**Rattus norvegicus Ccdc85a (Coiled-coil domain containing 85A)**

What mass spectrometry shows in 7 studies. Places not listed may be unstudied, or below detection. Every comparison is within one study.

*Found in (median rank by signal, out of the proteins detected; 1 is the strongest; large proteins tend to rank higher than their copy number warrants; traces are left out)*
• spinal cord [#3700 of 7100 (1 study)]
• hippocampus [#3700 of 6800 (4 studies, 2800 to 5300)]
• frontal cortex [#3200 of 4800 (1 study)]

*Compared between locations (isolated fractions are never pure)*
• synaptic vesicle fraction vs synaptosome fraction, in Rattus norvegicus brain: 4.8x higher (n=3)